Proteins in human tear fluid collected on Schirmer strips from healthy adults [1-211 of 422]

Tear fluid was collected from the eyes of healthy adults by placing Schirmer paper strips in the lower eyelid. Proteins were then eluted from the strips and analysed by label-free mass spectrometry. Because the strip touches the conjunctiva, it picks up shed ocular-surface epithelial cells and some plasma-derived proteins along with the lacrimal gland secretion.

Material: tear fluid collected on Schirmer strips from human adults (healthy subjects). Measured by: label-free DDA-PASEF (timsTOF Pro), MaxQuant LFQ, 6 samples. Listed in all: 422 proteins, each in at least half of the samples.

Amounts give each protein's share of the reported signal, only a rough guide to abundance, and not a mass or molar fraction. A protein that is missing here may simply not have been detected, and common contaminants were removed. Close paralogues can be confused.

gene	description	share (ppm)	seen in
LYZ	Lysozyme C	200000	6/6
PRR4	Proline-rich protein 4	84000	6/6
SMR3B	Submaxillary gland androgen-regulated protein 3B	63000	4/6
IGKC	Immunoglobulin kappa constant	59000	6/6
IGHA1	Immunoglobulin heavy constant alpha 1	40000	6/6
SCGB2A1	Mammaglobin-B	31000	6/6
IGLC3/IGLC2/IGLC6	Immunoglobulin lambda constant 3	24000	6/6
CST4	Cystatin-S	24000	6/6
LTF	Lactotransferrin	21000	6/6
DMBT1	Scavenger receptor cysteine-rich domain-containing protein DMBT1	19000	6/6
OPRPN	Opiorphin prepropeptide	18000	6/6
ACTB	Actin, cytoplasmic 1	17000	6/6
S100A8	Protein S100-A8	16000	6/6
IGLL5/IGLC1	Immunoglobulin lambda-like polypeptide 5	15000	6/6
PIGR	Polymeric immunoglobulin receptor	15000	6/6
S100A9	Protein S100-A9	15000	6/6
SCGB1D1	Secretoglobin family 1D member 1	14000	6/6
JCHAIN	Immunoglobulin J chain	12000	6/6
HSPB1	Heat shock protein beta-1	11000	6/6
ALB	Albumin	11000	6/6
IGHA2	Immunoglobulin heavy constant alpha 2	9700	6/6
GSTP1	Glutathione S-transferase P	9200	6/6
SLPI	Antileukoproteinase	8500	6/6
CLU	Clusterin	8400	6/6
ENO1	Alpha-enolase	7000	6/6
GAPDH	Glyceraldehyde-3-phosphate dehydrogenase	6700	6/6
AZGP1	Zinc-alpha-2-glycoprotein	6400	6/6
B2M	Beta-2-microglobulin	6000	6/6
PRDX1	Peroxiredoxin-1	5000	6/6
ALDH1A1	Aldehyde dehydrogenase 1A1	5000	6/6
CST1	Cystatin-SN	4600	6/6
PKM	Pyruvate kinase PKM	4200	6/6
CALM3/CALM2/CALM1	Calmodulin-3	4000	6/6
YWHAZ	14-3-3 protein zeta/delta	3800	6/6
HP	Haptoglobin	3600	6/6
HSPA1A/HSPA1B	Heat shock 70 kDa protein 1A	3600	6/6
GSN	Gelsolin	3400	6/6
HPX	Hemopexin	3300	6/6
ZG16B	Pancreatic adenocarcinoma up-regulated factor	3300	6/6
S100A4	Protein S100-A4	3100	6/6
TGM2	Protein-glutamine gamma-glutamyltransferase 2	3100	6/6
PPIA	Peptidyl-prolyl cis-trans isomerase A	3000	6/6
RNH1	Ribonuclease inhibitor	3000	6/6
PEBP1	Phosphatidylethanolamine-binding protein 1	3000	6/6
FABP5	Fatty acid-binding protein 5	3000	6/6
ANXA2/ANXA2P2	Annexin A2	2900	6/6
IGHG1	Immunoglobulin heavy constant gamma 1	2800	6/6
TMSB4X	Thymosin beta-4	2700	6/6
SELENBP1	Methanethiol oxidase	2600	6/6
LDHA	L-lactate dehydrogenase A chain	2500	6/6
TPI1	Triosephosphate isomerase	2400	6/6
PRR27	Proline-rich protein 27	2400	4/6
CP	Ceruloplasmin	2300	6/6
AKR1A1	Aldo-keto reductase family 1 member A1	2300	6/6
LGALS3	Galectin-3	2300	6/6
PGK1	Phosphoglycerate kinase 1	2300	6/6
PFN1	Profilin-1	2200	6/6
MSLN	Mesothelin	2100	6/6
CFH	Complement factor H	2000	5/6
IGKV3-20	Immunoglobulin kappa variable 3-20	2000	6/6
ANXA1	Annexin A1	2000	6/6
MDH1	Malate dehydrogenase, cytoplasmic	2000	6/6
CST3	Cystatin-C	2000	6/6
PRDX5	Peroxiredoxin-5, mitochondrial	1900	6/6
ALDOA	Fructose-bisphosphate aldolase A	1700	6/6
LPO	Lactoperoxidase	1700	6/6
CFL1	Cofilin-1	1700	6/6
EEF1A1/EEF1A1P5/EEF1A2	Elongation factor 1-alpha 1	1700	6/6
NUCB2	Nucleobindin-2	1600	6/6
IGHM	Immunoglobulin heavy constant mu	1500	6/6
TUBA1B	Tubulin alpha-1B chain	1500	6/6
SERPINB1	Leukocyte elastase inhibitor	1500	6/6
AHSG	Alpha-2-HS-glycoprotein	1500	6/6
TPM4	Tropomyosin alpha-4 chain	1500	6/6
IL1RN	Interleukin-1 receptor antagonist protein	1400	6/6
S100A11	Protein S100-A11	1400	6/6
TCN1	Transcobalamin-1	1400	6/6
IGHG3	Immunoglobulin heavy constant gamma 3	1400	5/6
CTSB	Cathepsin B	1400	6/6
ALDH3A1	Aldehyde dehydrogenase, dimeric NADP-preferring	1300	6/6
S100P	Protein S100-P	1300	6/6
IGHV3-74	Immunoglobulin heavy variable 3-74	1200	6/6
S100A6	Protein S100-A6	1200	6/6
ANXA5	Annexin A5	1200	6/6
HSPG2	Basement membrane-specific heparan sulfate proteoglycan core protein	1100	6/6
ADH1C/ADH1A/ADH1B	Alcohol dehydrogenase 1C	1100	6/6
PRDX6	Peroxiredoxin-6	1100	6/6
CLIC1	Chloride intracellular channel protein 1	1100	6/6
EZR	Ezrin	1100	6/6
KRT8	Keratin, type II cytoskeletal 8	1000	5/6
IGKV2D-29/IGKV2-29/IGKV2D-26	Immunoglobulin kappa variable 2D-29	1000	3/6
C3	Complement C3	1000	6/6
PGD	6-phosphogluconate dehydrogenase, decarboxylating	1000	6/6
TF	Serotransferrin	1000	6/6
TKT	Transketolase	1000	6/6
ACTN4	Alpha-actinin-4	950	6/6
CNDP2	Cytosolic non-specific dipeptidase	940	6/6
HSPA8	Heat shock cognate 71 kDa protein	930	6/6
TXN	Thioredoxin	920	6/6
HSP90AA1	Heat shock protein HSP 90-alpha	900	6/6
MYL6	Myosin light polypeptide 6	900	6/6
PGAM1/PGAM2	Phosphoglycerate mutase 1	900	6/6
IGHV3-72	Immunoglobulin heavy variable 3-72	860	5/6
PEBP4	Phosphatidylethanolamine-binding protein 4	840	6/6
ASS1	Argininosuccinate synthase	840	6/6
LGALS3BP	Galectin-3-binding protein	840	6/6
CTSD	Cathepsin D	830	6/6
AKR1C2	Aldo-keto reductase family 1 member C2	820	6/6
YWHAB	14-3-3 protein beta/alpha	790	6/6
PARK7	Parkinson disease protein 7	760	6/6
WDR1	WD repeat-containing protein 1	760	6/6
GPI	Glucose-6-phosphate isomerase	760	6/6
UBA1	Ubiquitin-like modifier-activating enzyme 1	730	5/6
APOA1	Apolipoprotein A-I	720	5/6
IGHV3-7/IGHV3-21/IGHV3-48/…	Immunoglobulin heavy variable 3-7	700	6/6
CAPN1	Calpain-1 catalytic subunit	680	5/6
TAGLN2	Transgelin-2	680	6/6
GSR	Glutathione reductase, mitochondrial	670	6/6
GC	Vitamin D-binding protein	660	6/6
SORD	Sorbitol dehydrogenase	640	6/6
HEBP2	Heme-binding protein 2	640	6/6
H1-2/H1-4/H1-3	Histone H1.2	640	6/6
PLA2G2A	Phospholipase A2, membrane associated	640	6/6
ADH7	All-trans-retinol dehydrogenase [NAD(+)] ADH7	640	6/6
GLOD4	Glyoxalase domain-containing protein 4	640	6/6
CHI3L2	Chitinase-3-like protein 2	640	6/6
FBP1	Fructose-1,6-bisphosphatase 1	620	6/6
TUBB4B/TUBB4A	Tubulin beta-4B chain	610	6/6
KRT19	Keratin, type I cytoskeletal 19	600	5/6
SERPINA3	Alpha-1-antichymotrypsin	600	6/6
ALDH1A3	Retinaldehyde dehydrogenase 3	600	6/6
ARHGDIA	Rho GDP-dissociation inhibitor 1	580	6/6
CRIP1	Cysteine-rich protein 1	570	5/6
TXNDC17	Thioredoxin domain-containing protein 17	560	6/6
YWHAE	14-3-3 protein epsilon	550	6/6
TIMP1	Metalloproteinase inhibitor 1	540	6/6
SFRP1	Secreted frizzled-related protein 1	530	5/6
CFB	Complement factor B	530	6/6
YWHAG	14-3-3 protein gamma	530	6/6
LCN2	Neutrophil gelatinase-associated lipocalin	530	6/6
SFN	14-3-3 protein sigma	530	6/6
RNPEP	Aminopeptidase B	520	6/6
CMPK1	UMP-CMP kinase	510	6/6
SERPING1	Plasma protease C1 inhibitor	500	6/6
NME2/NME2P1/NME1	Nucleoside diphosphate kinase B	500	6/6
AMY1C/AMY1B/AMY2A/…	Alpha-amylase 1C	500	6/6
ADH5	Alcohol dehydrogenase class-3	480	6/6
IGKV4-1	Immunoglobulin kappa variable 4-1	460	4/6
PLTP	Phospholipid transfer protein	460	5/6
IGKV2-24/IGKV2D-24	Immunoglobulin kappa variable 2-24	460	6/6
NHERF1	Na(+)/H(+) exchange regulatory cofactor NHE-RF1	450	6/6
TTN	Titin	440	3/6
GOLM1	Golgi membrane protein 1	440	6/6
GPX1	Glutathione peroxidase 1	430	6/6
PSMA6	Proteasome subunit alpha type-6	430	6/6
EML2	Echinoderm microtubule-associated protein-like 2	420	6/6
NAPRT	Nicotinate phosphoribosyltransferase	420	6/6
CALU	Calumenin	420	6/6
PSMA3	Proteasome subunit alpha type-3	420	5/6
IDH1	Isocitrate dehydrogenase [NADP] cytoplasmic	410	6/6
CSTB	Cystatin-B	410	6/6
CTSL	Procathepsin L	410	6/6
ENO2	Gamma-enolase	400	3/6
GLUL	Glutamine synthetase	400	6/6
AKR1D1	Aldo-keto reductase family 1 member D1	400	4/6
GSTA2/GSTA1/GSTA3	Glutathione S-transferase A2	400	5/6
SERPINA1	Alpha-1-antitrypsin	400	5/6
NUCB1	Nucleobindin-1	380	6/6
EEF2	Elongation factor 2	380	6/6
TMSB10	Thymosin beta-10	380	5/6
PDLIM1	PDZ and LIM domain protein 1	380	6/6
DSTN	Destrin	370	5/6
IGKV3-15/IGKV3D-15/IGKV3D-7	Immunoglobulin kappa variable 3-15	370	3/6
SH3BGRL	Adapter SH3BGRL	370	6/6
PSMA1	Proteasome subunit alpha type-1	370	6/6
CBR1	Carbonyl reductase [NADPH] 1	370	5/6
PSME1	Proteasome activator complex subunit 1	360	6/6
AKR1C1/AKR1C3	Aldo-keto reductase family 1 member C1	350	5/6
GFUS	GDP-L-fucose synthase	350	6/6
CAPG	Macrophage-capping protein	340	3/6
PSMA5	Proteasome subunit alpha type-5	340	6/6
PRDX2	Peroxiredoxin-2	340	6/6
KNG1	Kininogen-1	340	6/6
LTA4H	Leukotriene A-4 hydrolase	340	5/6
F2	Prothrombin	330	5/6
CAPS	Calcyphosin	330	5/6
PSMA7	Proteasome subunit alpha type-7	330	6/6
ALDOC	Fructose-bisphosphate aldolase C	330	4/6
CAP1	Adenylyl cyclase-associated protein 1	330	6/6
SERPINF1	Pigment epithelium-derived factor	320	6/6
UBC/UBB/RPS27A/…	Polyubiquitin-C	320	6/6
PSAP	Prosaposin	320	6/6
SH3BGRL3	SH3 domain-binding glutamic acid-rich-like protein 3	320	3/6
TALDO1	Transaldolase	320	6/6
CPPED1	Serine/threonine-protein phosphatase CPPED1	310	5/6
PSMA4	Proteasome subunit alpha type-4	310	6/6
MYH14	Myosin-14	310	6/6
A1BG	Alpha-1B-glycoprotein	300	4/6
APOA2	Apolipoprotein A-II	300	5/6
GGCT	Gamma-glutamylcyclotransferase	300	6/6
ANXA3	Annexin A3	300	6/6
TPP1	Tripeptidyl-peptidase 1	300	6/6
MTPN	Myotrophin	290	3/6
IGLV7-46/IGLV7-43	Immunoglobulin lambda variable 7-46	290	5/6
CXCL17	C-X-C motif chemokine 17	290	4/6
FGB	Fibrinogen beta chain	290	4/6
P4HB	Protein disulfide-isomerase	290	5/6
GSS	Glutathione synthetase	290	5/6
ALDH9A1	4-trimethylaminobutyraldehyde dehydrogenase	290	6/6
VCP	Transitional endoplasmic reticulum ATPase	280	6/6
SPARCL1	SPARC-like protein 1	280	5/6

Lysozyme leads the list, followed by lacrimal gland products such as proline-rich protein 4, SMR3B, mammaglobin-B, cystatins and lactotransferrin. Secretory IgA is well represented through the alpha heavy chains, J chain, light chains and the polymeric immunoglobulin receptor. Cytoplasmic proteins such as actin, glycolytic enzymes and keratin 19 likely come from epithelial cells picked up by the strip.